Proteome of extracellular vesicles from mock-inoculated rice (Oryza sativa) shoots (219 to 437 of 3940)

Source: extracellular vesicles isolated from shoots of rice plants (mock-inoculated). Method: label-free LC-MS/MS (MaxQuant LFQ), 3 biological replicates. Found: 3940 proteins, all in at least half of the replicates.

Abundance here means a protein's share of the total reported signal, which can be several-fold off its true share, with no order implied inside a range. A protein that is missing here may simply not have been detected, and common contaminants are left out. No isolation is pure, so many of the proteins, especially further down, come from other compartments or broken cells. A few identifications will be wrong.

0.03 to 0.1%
  ACBP2 Acyl-CoA-binding domain-containing protein 2
  ACLB-1 ATP-citrate synthase beta chain protein 1
  ADF4 Actin-depolymerizing factor 4
  ALDP Fructose-bisphosphate aldolase, chloroplastic
  AP25 Aspartyl protease 25
  APX1 L-ascorbate peroxidase 1, cytosolic
  ARF/Os01g0813400 ADP-ribosylation factor 2
  BGLU7 Beta-glucosidase 7
  BSK3 Probable serine/threonine-protein kinase BSK3
  BURP3 BURP domain-containing protein 3
  CAM1-1 Calmodulin-1
  CATA Catalase isozyme A
  CBP3 Serine carboxypeptidase 3
  CHLP Geranylgeranyl diphosphate reductase, chloroplastic
  CLPC1 Chaperone protein ClpC1, chloroplastic
  CML7 Probable calcium-binding protein CML7
  COMT Flavone 3'-O-methyltransferase 1
  COX6b-1 Cytochrome c oxidase subunit 6b
  coxVb Cytochrome c oxidase subunit Vb
  CPK1 Calcium-dependent protein kinase 1
  CPK8 Calcium-dependent protein kinase 8
  FRK1 Fructokinase-1
  FTSH1 ATP-dependent zinc metalloprotease FTSH 1, chloroplastic
  FTSH2 ATP-dependent zinc metalloprotease FTSH 2, chloroplastic
  G6PGH1 6-phosphogluconate dehydrogenase, decarboxylating 1
  GF14E 14-3-3-like protein GF14-E
  GLN1-1 Glutamine synthetase cytosolic isozyme 1-1
  GLYI-11 Lactoylglutathione lyase
  GTPBP Os03g0819900 protein
  IRL5 Plant intracellular Ras-group-related LRR protein 5
  LOC_Os03g04050 non-specific serine/threonine protein kinase
  LOC_Os03g04240 glutathione transferase
  LOC_Os03g08440 Small ribosomal subunit protein uS2
  LOC_Os03g14530 40S ribosomal protein S20, putative, expressed
  LOC_Os03g16860 70 kDa heat shock protein
  LOC_Os03g16950 33 kDa secretory protein, putative, expressed
  LOC_Os03g19890 ETC complex I subunit conserved region family protein, expressed
  LOC_Os03g21940 Ribosomal protein L19
  LOC_Os03g24380 Glutathione peroxidase
  LOC_Os03g43760 non-specific serine/threonine protein kinase
  LOC_Os03g44560 Expressed protein
  LOC_Os03g48180 Os03g0687000 protein
  LOC_Os03g50480 phosphoglucomutase (alpha-D-glucose-1,6-bisphosphate-dependent)
  LOC_Os03g50520 Dynamin-related protein 1C, putative, expressed
  LOC_Os03g53800 Glycosyl hydrolase family 3 N terminal domain containing protein, expressed
  LOC_Os03g58430 40S ribosomal protein S15, putative, expressed
  LOC_Os03g58840 Os03g0803000 protein
  LOC_Os03g62620 Os03g0843300 protein
  LOC_Os03g62700 non-specific protein-tyrosine kinase
  LOC_Os10g18340 Expressed protein
  LOC_Os10g41470 60S ribosomal protein L27
  LOC_Os11g01510 E1 ubiquitin-activating enzyme
  LOC_Os11g08300 Aldehyde dehydrogenase
  LOC_Os11g39990 Patatin
  LOC_Os11g42500 Dirigent protein
  LOC_Os11g42550 Dirigent protein
  LOC_Os12g01200 non-specific serine/threonine protein kinase
  LOC_Os12g05430 60S ribosomal protein L26-1, putative, expressed
  LOC_Os12g17900 RING-type E3 ubiquitin transferase
  LOC_Os12g23200 Photosystem I reaction center subunit XI, chloroplastic
  LOC_Os12g28880 Os12g0473900 protein
  LOC_Os12g34524 Peroxidase
  LOC_Os12g43600 Glycine-rich RNA-binding protein GRP1A, putative, expressed
  LTP Non-specific lipid-transfer protein 1
  LTP2-B Non-specific lipid-transfer protein 2B
  MDAR3 Monodehydroascorbate reductase 3, cytosolic
  nad7 NADH dehydrogenase [ubiquinone] iron-sulfur protein 2
  NDKR Nucleoside diphosphate kinase 1
  OJ1470_H06.117 Photosystem II 10 kDa polypeptide, chloroplastic
  orf25 ATP synthase protein MI25
  Os01g0180300 Os01g0180300 protein
  Os01g0180800 70 kDa heat shock protein
  Os01g0231700 Os01g0231700 protein
  Os01g0326000 Peroxidase
  Os01g0335700 Os01g0335700 protein
  Os01g0505400 2-hydroxyacyl-CoA lyase
  Os01g0534900 Os01g0534900 protein
  Os01g0639900 Carbonic anhydrase
  Os01g0654500 Isocitrate dehydrogenase [NADP]
  Os01g0720500 Chlorophyll a-b binding protein, chloroplastic
  Os01g0723200 40S ribosomal protein S24
  Os01g0784800 NAD(P)H dehydrogenase (quinone)
  Os01g0817700 phosphoglycerate mutase (2,3-diphosphoglycerate-independent)
  Os01g0839900 Os01g0839900 protein
  Os01g0938900 NAC transcription factor
  Os01g0960400 non-specific serine/threonine protein kinase
  Os02g0131300 ATP synthase
  Os02g0139300 glucan endo-1,3-beta-D-glucosidase
  Os02g0175600 Os02g0175600 protein
  Os02g0219800 Os02g0219800 protein
  Os02g0244700 phosphoenolpyruvate carboxylase
  Os02g0284600 60S ribosomal protein L27
  Os02g0308400 Os02g0308400 protein
  Os02g0523500 Ribonuclease
  Os02g0586400 Os02g0586400 protein
  Os02g0596500 Os02g0596500 protein
  Os02g0625500 Adenosine kinase
  Os02g0699600 Os02g0699600 protein
  Os02g0738900 dynamin GTPase
  Os02g0767500 Mitochondrial phosphate transporter
  Os02g0787800 Diacylglycerol kinase
  Os02g0799300 Os02g0799300 protein
  Os02g0816800 Os02g0816800 protein
  Os03g0407000 Os03g0407000 protein
  Os03g0700700 Probable linoleate 9S-lipoxygenase 4
  Os03g0711400 Coatomer subunit alpha-1
  Os03g0815200 Probable methylenetetrahydrofolate reductase (NADH)
  Os04g0156200 Os04g0156200 protein
  Os04g0322100 Os04g0322100 protein
  Os04g0346100 40S ribosomal protein S27
  Os04g0376000 Os04g0376000 protein
  Os04g0386600 Os04g0386600 protein
  Os04g0421900 Exocyst complex component SEC5
  Os04g0459500 Glyceraldehyde-3-phosphate dehydrogenase
  Os04g0462900 Prohibitin
  Os04g0472300 glycerophosphodiester phosphodiesterase
  Os04g0487200 Os04g0487200 protein
  Os04g0501000 Os04g0501000 protein
  Os04g0574200 Os04g0574200 protein
  Os04g0592400 Os04g0592400 protein
  Os04g0601700 V-type proton ATPase subunit G
  Os04g0605900 Os04g0605900 protein
  Os04g0643100 Os04g0643100 protein
  Os04g0677500 Pyruvate kinase
  Os05g0155601 Importin subunit alpha-1b
  Os05g0169000 Thioredoxin H4-2
  Os05g0208000 Os05g0208000 protein
  Os05g0218400 non-specific serine/threonine protein kinase
  Os05g0304600 Lipoxygenase
  Os05g0368300 40S ribosomal protein S4
  Os05g0382900 Annexin
  Os05g0486700 Os05g0486700 protein
  Os05g0489200 Os05g0489200 protein
  Os05g0496200 Phosphoglycerate kinase
  Os05g0541900 Os05g0541900 protein
  Os05g0543200 Os05g0543200 protein
  Os05g0556100 Os05g0556100 protein
  Os05g0557000/Os01g0679700 Large ribosomal subunit protein eL43y
  Os05g0567100 Aspartic proteinase oryzasin-1
  Os06g0104400 Os06g0104400 protein
  Os06g0113900 Os06g0113900 protein
  Os06g0114000 Os06g0114000 protein
  Os06g0221200 Annexin
  Os06g0264800 Os06g0264800 protein
  Os06g0278000 Os06g0278000 protein
  Os06g0304600 Os06g0304600 protein
  Os06g0538000 T-complex protein 1 subunit gamma
  Os06g0538900 Os06g0538900 protein
  Os06g0608700 Fructose-bisphosphate aldolase
  Os06g0610800 Os06g0610800 protein
  Os06g0671800 Os06g0671800 protein
  Os06g0686400 Os06g0686400 protein
  Os06g0696600 Xyloglucan endotransglucosylase/hydrolase
  Os07g0107300 Dirigent protein
  Os07g0148900 Photosystem I reaction center subunit psaK, chloroplastic
  Os07g0208000 Small ribosomal subunit protein uS8c
  Os07g0435300 Os07g0435300 protein
  Os07g0513000 F-ATPase gamma subunit
  Os07g0539900 Os07g0539900 protein
  Os07g0549700 Probable V-type proton ATPase subunit H
  Os07g0557700 Os07g0557700 protein
  Os07g0577600 Chlorophyll a-b binding protein, chloroplastic
  Os07g0613200 Os07g0613200 protein
  Os07g0614500 Elongation factor 1-delta 1
  Os07g0645400 NADH dehydrogenase [ubiquinone] flavoprotein 1, mitochondrial
  Os07g0647500 Os07g0647500 protein
  Os07g0657200 Os07g0657200 protein
  Os07g0658600 Os07g0658600 protein
  Os08g0137400 Os08g0137400 protein
  Os08g0191100 Putative aconitate hydratase, cytoplasmic
  Os08g0203400 non-specific serine/threonine protein kinase
  Os08g0269500 Os08g0269500 protein
  Os08g0282400 Os08g0282400 protein
  Os08g0366000 phosphoenolpyruvate carboxylase
  Os08g0440100 Os08g0440100 protein
  Os08g0502400 Os08g0502400 protein
  Os08g0559200 40S ribosomal protein S25
  Os09g0123300 non-specific serine/threonine protein kinase
  Os09g0343200 Os09g0343200 protein
  Os09g0394900 Annexin
  Os09g0407950 Os09g0407950 protein
  Os09g0482200 Os09g0482200 protein
  Os09g0482780 Os09g0482780 protein
  Os09g0533900 Endoglucanase 24
  Os09g0535900 Os09g0535900 protein
  Os11g0148500 Pyruvate kinase 1, cytosolic
  Os12g0107700 Os12g0107700 protein
  Os12g0189300 Os12g0189300 protein
  P0468H06.14-1 peptidylprolyl isomerase
  PDIL2-1 Protein disulfide isomerase-like 2-1
  petB Cytochrome b6
  petC Cytochrome b6-f complex iron-sulfur subunit, chloroplastic
  PETE Plastocyanin, chloroplastic
  PHOT2 Phototropin-2
  PHT1-1 Inorganic phosphate transporter 1-1
  PIOX Alpha-dioxygenase PIOX
  PLD1 Phospholipase D alpha 1
  PORA Protochlorophyllide reductase A, chloroplastic
  prx11 Peroxidase
  prx41 Peroxidase
  PSBS1 Photosystem II 22 kDa protein 1, chloroplastic
  RACK1A Small ribosomal subunit protein RACK1z
  RAN2 GTP-binding nuclear protein Ran-2
  RBOHB Respiratory burst oxidase homolog protein B
  RCA Ribulose bisphosphate carboxylase/oxygenase activase, chloroplastic
  RHD3 Protein ROOT HAIR DEFECTIVE 3
  RPL10A Large ribosomal subunit protein uL1
  RPL5B Large ribosomal subunit protein uL18y
  RPS10-2/RPS10-1 Small ribosomal subunit protein eS10y
  SERK4 LRR receptor kinase SERK2
  SYP121 Syntaxin-121
  TCTP Translationally-controlled tumor protein homolog
  TUBB4 Tubulin beta-4 chain
  UGD3 UDP-glucose 6-dehydrogenase 3
  VDAC1 Mitochondrial outer membrane protein porin 1
  VDAC2 Mitochondrial outer membrane protein porin 2
  VDAC5 Mitochondrial outer membrane protein porin 5
  VLN2 Villin-2
  ZIP1 Magnesium-protoporphyrin IX monomethyl ester [oxidative] cyclase